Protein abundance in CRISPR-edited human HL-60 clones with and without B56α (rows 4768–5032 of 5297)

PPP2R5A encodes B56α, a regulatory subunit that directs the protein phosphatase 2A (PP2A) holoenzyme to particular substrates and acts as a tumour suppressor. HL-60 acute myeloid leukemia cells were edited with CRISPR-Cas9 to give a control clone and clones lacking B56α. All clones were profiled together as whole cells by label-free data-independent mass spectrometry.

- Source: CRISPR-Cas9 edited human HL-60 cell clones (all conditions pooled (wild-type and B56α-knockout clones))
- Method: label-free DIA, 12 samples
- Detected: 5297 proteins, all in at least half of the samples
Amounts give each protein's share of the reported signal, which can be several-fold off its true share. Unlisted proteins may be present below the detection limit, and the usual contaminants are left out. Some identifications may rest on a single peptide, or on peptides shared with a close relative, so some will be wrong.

| symbol | description | amount (ppm) |
| --- | --- | --- |
| BIRC5 | Baculoviral IAP repeat-containing protein 5 | 1.4 |
| CCNY | Cyclin-Y | 1.4 |
| MYH14 | Myosin-14 | 1.4 |
| FBXL6 | F-box/LRR-repeat protein 6 | 1.4 |
| NFXL1 | NF-X1-type zinc finger protein NFXL1 | 1.4 |
| ACTG1 | Actin, cytoplasmic 2 | 1.4 |
| PRPF18 | Pre-mRNA-splicing factor 18 | 1.4 |
| MAPK8 | Mitogen-activated protein kinase 8 | 1.4 |
| MTERF4 | Transcription termination factor 4, mitochondrial | 1.4 |
| FBXO4 | F-box only protein 4 | 1.4 |
| CDT1 | DNA replication factor Cdt1 | 1.4 |
| RPEL1 | Ribulose-phosphate 3-epimerase-like protein 1 | 1.4 |
| NEPRO | Nucleolus and neural progenitor protein | 1.4 |
| DROSHA | Ribonuclease 3 | 1.4 |
| L3MBTL3 | Lethal(3)malignant brain tumor-like protein 3 | 1.4 |
| LMO7 | LIM domain only protein 7 | 1.4 |
| SPINT1 | Kunitz-type protease inhibitor 1 | 1.4 |
| KIF23 | Kinesin-like protein KIF23 | 1.4 |
| DHDDS | Dehydrodolichyl diphosphate synthase complex subunit DHDDS | 1.4 |
| WHR1 | Winged helix repair factor 1 | 1.4 |
| SP110 | Sp110 nuclear body protein | 1.4 |
| HAUS3 | HAUS augmin-like complex subunit 3 | 1.4 |
| EMSY | BRCA2-interacting transcriptional repressor EMSY | 1.4 |
| FN1 | Fibronectin | 1.4 |
| LEO1 | RNA polymerase-associated protein LEO1 | 1.3 |
| PTPMT1 | Phosphatidylglycerophosphatase and protein-tyrosine phosphatase 1 | 1.3 |
| EEF1D | Elongation factor 1-delta | 1.3 |
| PIGG | GPI ethanolamine phosphate transferase 2, catalytic subunit | 1.3 |
| HOMER3 | Homer protein homolog 3 | 1.3 |
| MTG1 | Mitochondrial ribosome-associated GTPase 1 | 1.3 |
| PLD1 | Phospholipase D1 | 1.3 |
| ARHGAP26 | Rho GTPase-activating protein 26 | 1.3 |
| FAM177A1 | Protein FAM177A1 | 1.3 |
| CASTOR2/CASTOR1 | Cytosolic arginine sensor for mTORC1 subunit 2 | 1.3 |
| GDPGP1 | GDP-D-glucose phosphorylase 1 | 1.3 |
| SNAPC5 | snRNA-activating protein complex subunit 5 | 1.3 |
| METTL18 | Histidine protein methyltransferase 1 homolog | 1.3 |
| TXNRD2 | Thioredoxin reductase 2, mitochondrial | 1.3 |
| C3orf38 | Uncharacterized protein C3orf38 | 1.3 |
| SIRT6 | NAD-dependent protein deacylase sirtuin-6 | 1.3 |
| GABPB2 | GA-binding protein subunit beta-2 | 1.3 |
| SUMO1 | Small ubiquitin-related modifier 1 | 1.3 |
| CLCN7 | H(+)/Cl(-) exchange transporter 7 | 1.3 |
| ITGAL | Integrin alpha-L | 1.3 |
| EPDR1 | Mammalian ependymin-related protein 1 | 1.3 |
| TCF12 | Transcription factor 12 | 1.3 |
| SMG9 | Nonsense-mediated mRNA decay factor SMG9 | 1.3 |
| CCNDBP1 | Cyclin-D1-binding protein 1 | 1.3 |
| SLC35E1 | Solute carrier family 35 member E1 | 1.3 |
| PRKCD | Protein kinase C delta type | 1.3 |
| VAV1 | Proto-oncogene vav | 1.3 |
| UBASH3B | Ubiquitin-associated and SH3 domain-containing protein B | 1.3 |
| HIRA | Protein HIRA | 1.3 |
| SMARCB1 | SWI/SNF-related matrix-associated actin-dependent regulator of chromatin subfamily B member 1 | 1.3 |
| GYPC | Glycophorin-C | 1.3 |
| PPM1F | Protein phosphatase 1F | 1.3 |
| DMAC2 | Distal membrane-arm assembly complex protein 2 | 1.3 |
| GTPBP2 | GTP-binding protein 2 | 1.3 |
| ARHGEF39 | Rho guanine nucleotide exchange factor 39 | 1.3 |
| ATRIP | ATR-interacting protein | 1.3 |
| RAD51AP1 | RAD51-associated protein 1 | 1.3 |
| VAV3 | Guanine nucleotide exchange factor VAV3 | 1.3 |
| ATP2B2 | Plasma membrane calcium-transporting ATPase 2 | 1.2 |
| SPATS2 | Spermatogenesis-associated serine-rich protein 2 | 1.2 |
| NAA16 | N-alpha-acetyltransferase 16, NatA auxiliary subunit | 1.2 |
| MMP24OS | Protein MMP24OS | 1.2 |
| EPM2AIP1 | EPM2A-interacting protein 1 | 1.2 |
| UBE2D2 | Ubiquitin-conjugating enzyme E2 D2 | 1.2 |
| FAM117B | Protein FAM117B | 1.2 |
| Mgu | Uroporphyrinogen-III synthase | 1.2 |
| TRPC4AP | Short transient receptor potential channel 4-associated protein | 1.2 |
| KDM8 | Bifunctional peptidase and arginyl-hydroxylase JMJD5 | 1.2 |
| RTTN | Rotatin | 1.2 |
| RC3H1/RC3H2 | Roquin-1 | 1.2 |
| ERO1B | ERO1-like protein beta | 1.2 |
| NDRG3 | Protein NDRG3 | 1.2 |
| PI4K2B | Phosphatidylinositol 4-kinase type 2-beta | 1.2 |
| GORASP2 | Golgi reassembly-stacking protein 2 | 1.2 |
| TAF3 | Transcription initiation factor TFIID subunit 3 | 1.2 |
| TAF1 | Transcription initiation factor TFIID subunit 1 | 1.2 |
| SLC29A2 | Equilibrative nucleoside transporter 2 | 1.2 |
| ARMH3 | Armadillo-like helical domain-containing protein 3 | 1.2 |
| SUMO4 | Small ubiquitin-related modifier 4 | 1.2 |
| TFPT | TCF3 fusion partner | 1.2 |
| GINS3 | DNA replication complex GINS protein PSF3 | 1.2 |
| EPAS1 | Endothelial PAS domain-containing protein 1 | 1.2 |
| RNF115 | E3 ubiquitin-protein ligase RNF115 | 1.2 |
| PPP2R5A | Serine/threonine-protein phosphatase 2A 56 kDa regulatory subunit alpha isoform | 1.2 |
| ING5 | Inhibitor of growth protein 5 | 1.2 |
| FBXL18 | F-box/LRR-repeat protein 18 | 1.2 |
| VPS37B | Vacuolar protein sorting-associated protein 37B | 1.2 |
| EFL1 | Elongation factor-like GTPase 1 | 1.2 |
| NEIL3 | Endonuclease 8-like 3 | 1.2 |
| COQ8B | Atypical kinase COQ8B, mitochondrial | 1.2 |
| MMGT1 | ER membrane protein complex subunit 5 | 1.2 |
| IFIT3 | Interferon-induced protein with tetratricopeptide repeats 3 | 1.2 |
| METTL15 | 12S rRNA N(4)-cytidine methyltransferase METTL15 | 1.2 |
| XPO6 | Exportin-6 | 1.2 |
| PRXL2B | Prostamide/prostaglandin F synthase | 1.1 |
| CROCC2 | Ciliary rootlet coiled-coil protein 2 | 1.1 |
| BICD2 | Protein bicaudal D homolog 2 | 1.1 |
| SYNE3 | Nesprin-3 | 1.1 |
| OTUD6B | Deubiquitinase OTUD6B | 1.1 |
| DNAH14 | Dynein axonemal heavy chain 14 | 1.1 |
| PANK2 | Pantothenate kinase 2, mitochondrial | 1.1 |
| NUS1 | Dehydrodolichyl diphosphate synthase complex subunit NUS1 | 1.1 |
| DAP | Death-associated protein 1 | 1.1 |
| CBFA2T3 | Protein CBFA2T3 | 1.1 |
| SDR39U1 | Epimerase family protein SDR39U1 | 1.1 |
| SPIN4 | Spindlin-4 | 1.1 |
| UPF3A | Regulator of nonsense transcripts 3A | 1.1 |
| LPXN | Leupaxin | 1.1 |
| CARD9 | Caspase recruitment domain-containing protein 9 | 1.1 |
| TBC1D10C | Carabin | 1.1 |
| FASTKD1 | FAST kinase domain-containing protein 1, mitochondrial | 1.1 |
| FBXO38 | F-box only protein 38 | 1.1 |
| TRPV2 | Transient receptor potential cation channel subfamily V member 2 | 1.1 |
| TRIM14 | Tripartite motif-containing protein 14 | 1.1 |
| SELENOS | Selenoprotein S | 1.1 |
| NAA30 | N-alpha-acetyltransferase 30 | 1.1 |
| TGFB1 | Transforming growth factor beta-1 proprotein | 1.1 |
| CBX4 | E3 SUMO-protein ligase CBX4 | 1.1 |
| DNA2 | DNA replication ATP-dependent helicase/nuclease DNA2 | 1.1 |
| MFSD1 | Lysosomal dipeptide transporter MFSD1 | 1 |
| FASTKD2 | FAST kinase domain-containing protein 2, mitochondrial | 1 |
| SATB1 | DNA-binding protein SATB1 | 1 |
| ZKSCAN8 | Zinc finger protein with KRAB and SCAN domains 8 | 1 |
| PIGO | GPI ethanolamine phosphate transferase 3, catalytic subunit | 1 |
| TLE4 | Transducin-like enhancer protein 4 | 1 |
| TSC1 | Hamartin | 1 |
| GOSR2 | Golgi SNAP receptor complex member 2 | 1 |
| CSNK1G2/CSNK1G3 | Casein kinase I isoform gamma-2 | 1 |
| B3GNT2 | N-acetyllactosaminide beta-1,3-N-acetylglucosaminyltransferase 2 | 1 |
| C1orf43 | Protein C1orf43 | 1 |
| PMS2 | Mismatch repair endonuclease PMS2 | 1 |
| DHRS9 | Dehydrogenase/reductase SDR family member 9 | 1 |
| RPL28 | Large ribosomal subunit protein eL28 | 1 |
| PSRC1 | Proline/serine-rich coiled-coil protein 1 | 1 |
| TENT4B | Terminal nucleotidyltransferase 4B | 1 |
| SMIM26 | Small integral membrane protein 26 | 1 |
| SPATS2L | SPATS2-like protein | 1 |
| AFG2B | ATPase family gene 2 protein homolog B | 1 |
| COPS3 | COP9 signalosome complex subunit 3 | 1 |
| SLC25A32 | Solute carrier family 25 member 32 | 0.99 |
| RANGRF | Ran guanine nucleotide release factor | 0.99 |
| LRRFIP1 | Leucine-rich repeat flightless-interacting protein 1 | 0.99 |
| S100A10 | Protein S100-A10 | 0.98 |
| CFAP36 | Cilia- and flagella-associated protein 36 | 0.98 |
| NTAQ1 | Protein N-terminal glutamine amidohydrolase | 0.97 |
| KDM2B | Lysine-specific demethylase 2B | 0.97 |
| ZNF768 | Zinc finger protein 768 | 0.97 |
| TBXAS1 | Thromboxane-A synthase | 0.97 |
| ATG13 | Autophagy-related protein 13 | 0.97 |
| XRCC4 | DNA repair protein XRCC4 | 0.96 |
| LIG4 | DNA ligase 4 | 0.95 |
| SLX4IP | Protein SLX4IP | 0.95 |
| LYPLA1 | Acyl-protein thioesterase 1 | 0.95 |
| CFLAR | CASP8 and FADD-like apoptosis regulator | 0.95 |
| PHC3 | Polyhomeotic-like protein 3 | 0.95 |
| PHF20 | PHD finger protein 20 | 0.95 |
| FBXW5 | F-box/WD repeat-containing protein 5 | 0.95 |
| CASP1 | Caspase-1 | 0.94 |
| TMEM102 | Transmembrane protein 102 | 0.94 |
| RASSF5 | Ras association domain-containing protein 5 | 0.94 |
| INPP4A | Inositol polyphosphate-4-phosphatase type I A | 0.93 |
| SLC4A10 | Sodium-driven chloride bicarbonate exchanger | 0.93 |
| TAF13 | Transcription initiation factor TFIID subunit 13 | 0.93 |
| NFX1 | Transcriptional repressor NF-X1 | 0.93 |
| USP28 | Ubiquitin carboxyl-terminal hydrolase 28 | 0.93 |
| TMEM30A | Cell cycle control protein 50A | 0.92 |
| ANTXR2 | Anthrax toxin receptor 2 | 0.92 |
| PRRC2B | Protein PRRC2B | 0.92 |
| WIZ | Protein Wiz | 0.92 |
| SPG21 | Maspardin | 0.92 |
| BCOR | BCL-6 corepressor | 0.92 |
| TDRD3 | Tudor domain-containing protein 3 | 0.91 |
| WIPI2 | WD repeat domain phosphoinositide-interacting protein 2 | 0.91 |
| TRAF2 | TNF receptor-associated factor 2 | 0.91 |
| CCDC28A | Coiled-coil domain-containing protein 28A | 0.91 |
| PRORP | Mitochondrial ribonuclease P catalytic subunit | 0.91 |
| CRBN | Protein cereblon | 0.9 |
| ADNP2 | Activity-dependent neuroprotector homeobox protein 2 | 0.9 |
| CCDC51 | Mitochondrial potassium channel | 0.9 |
| ITCH | E3 ubiquitin-protein ligase Itchy homolog | 0.9 |
| ODF2 | Outer dense fiber protein 2 | 0.9 |
| AK9 | Adenylate kinase 9 | 0.9 |
| DYNC2H1 | Cytoplasmic dynein 2 heavy chain 1 | 0.9 |
| AZI2 | 5-azacytidine-induced protein 2 | 0.89 |
| PSME1 | Proteasome activator complex subunit 1 | 0.89 |
| ZNF316 | Zinc finger protein 316 | 0.88 |
| UBL7 | Ubiquitin-like protein 7 | 0.87 |
| USP34 | Ubiquitin carboxyl-terminal hydrolase 34 | 0.87 |
| MAP7D3 | MAP7 domain-containing protein 3 | 0.87 |
| BORCS5 | BLOC-1-related complex subunit 5 | 0.86 |
| ZNF512 | Zinc finger protein 512 | 0.86 |
| SCD5 | Stearoyl-CoA desaturase 5 | 0.85 |
| ATRN | Attractin | 0.85 |
| ARL6 | ADP-ribosylation factor-like protein 6 | 0.85 |
| ATP2C1 | Calcium-transporting ATPase type 2C member 1 | 0.85 |
| MTSS2 | Protein MTSS 2 | 0.85 |
| PTEN | Phosphatidylinositol 3,4,5-trisphosphate 3-phosphatase and dual-specificity protein phosphatase PTEN | 0.84 |
| ITPK1 | Inositol-tetrakisphosphate 1-kinase | 0.84 |
| AP2M1 | AP-2 complex subunit mu | 0.84 |
| SERPINI2 | Serpin I2 | 0.84 |
| SLC25A13 | Electrogenic aspartate/glutamate antiporter SLC25A13, mitochondrial | 0.84 |
| RPS26P11 | Putative ribosomal protein eS26-like | 0.83 |
| FMR1 | Fragile X messenger ribonucleoprotein 1 | 0.83 |
| EAF2 | ELL-associated factor 2 | 0.82 |
| MLLT10 | Protein AF-10 | 0.82 |
| ZNF30 | Zinc finger protein 30 | 0.82 |
| L3HYPDH | Trans-3-hydroxy-L-proline dehydratase | 0.82 |
| CCDC61 | Centrosomal protein CCDC61 | 0.82 |
| GALE | UDP-glucose 4-epimerase | 0.81 |
| SP140 | Nuclear body protein SP140 | 0.81 |
| GATM | Glycine amidinotransferase, mitochondrial | 0.81 |
| ALG3 | Dol-P-Man:Man(5)GlcNAc(2)-PP-Dol alpha-1,3-mannosyltransferase | 0.81 |
| GAA | Lysosomal alpha-glucosidase | 0.8 |
| TTC17 | Tetratricopeptide repeat protein 17 | 0.8 |
| KDM5C | Lysine-specific demethylase 5C | 0.8 |
| BTK | Tyrosine-protein kinase BTK | 0.8 |
| ABL2 | Tyrosine-protein kinase ABL2 | 0.8 |
| GPR107 | Protein GPR107 | 0.78 |
| LARP7 | La-related protein 7 | 0.78 |
| NCF1B/NCF1C/NCF1 | Putative neutrophil cytosol factor 1B | 0.77 |
| MFN1 | Mitofusin-1 | 0.77 |
| ATF7 | Cyclic AMP-dependent transcription factor ATF-7 | 0.77 |
| RALGAPA1 | Ral GTPase-activating protein subunit alpha-1 | 0.76 |
| WDR83 | WD repeat domain-containing protein 83 | 0.76 |
| ETFRF1 | Electron transfer flavoprotein regulatory factor 1 | 0.76 |
| PRMT9 | Protein arginine N-methyltransferase 9 | 0.76 |
| APEX2 | DNA-(apurinic or apyrimidinic site) endonuclease 2 | 0.76 |
| MTRES1 | Mitochondrial transcription rescue factor 1 | 0.75 |
| CASP10 | Caspase-10 | 0.75 |
| AMPD3 | AMP deaminase 3 | 0.75 |
| TYSND1 | Peroxisomal leader peptide-processing protease | 0.74 |
| ZNF496 | Zinc finger protein 496 | 0.74 |
| CARS1 | Cysteine--tRNA ligase, cytoplasmic | 0.74 |
| TMC6 | Transmembrane channel-like protein 6 | 0.74 |
| ZNF121 | Zinc finger protein 121 | 0.73 |
| UBXN2A | UBX domain-containing protein 2A | 0.73 |
| WT1 | Wilms tumor protein | 0.73 |
| CDK8 | Cyclin-dependent kinase 8 | 0.73 |
| OSBPL2 | Oxysterol-binding protein-related protein 2 | 0.72 |
| CAAP1 | Caspase activity and apoptosis inhibitor 1 | 0.72 |
| NFASC | Neurofascin | 0.72 |
| FCHO1 | F-BAR domain only protein 1 | 0.72 |
| BAG4 | BAG family molecular chaperone regulator 4 | 0.72 |
| STK17B | Serine/threonine-protein kinase 17B | 0.72 |
| IRF2 | Interferon regulatory factor 2 | 0.72 |
| TTC33 | Tetratricopeptide repeat protein 33 | 0.71 |
| RAC1 | Ras-related C3 botulinum toxin substrate 1 | 0.71 |
| MFSD10 | Major facilitator superfamily domain-containing protein 10 | 0.71 |
| BLTP2 | Bridge-like lipid transfer protein family member 2 | 0.7 |
| CARD16 | Caspase recruitment domain-containing protein 16 | 0.7 |
| RCOR3 | REST corepressor 3 | 0.7 |
| SNX11 | Sorting nexin-11 | 0.69 |
| ERC1 | ELKS/Rab6-interacting/CAST family member 1 | 0.69 |
| NAIF1 | Nuclear apoptosis-inducing factor 1 | 0.68 |
| TMCO6 | Transmembrane and coiled-coil domain-containing protein 6 | 0.67 |
| FHL1 | Four and a half LIM domains protein 1 | 0.67 |
| PIP4K2B | Phosphatidylinositol 5-phosphate 4-kinase type-2 beta | 0.67 |
| CEP152 | Centrosomal protein of 152 kDa | 0.67 |
| PCM1 | Pericentriolar material 1 protein | 0.67 |
| MYO19 | Unconventional myosin-XIX | 0.66 |
| TRIB3 | Tribbles homolog 3 | 0.66 |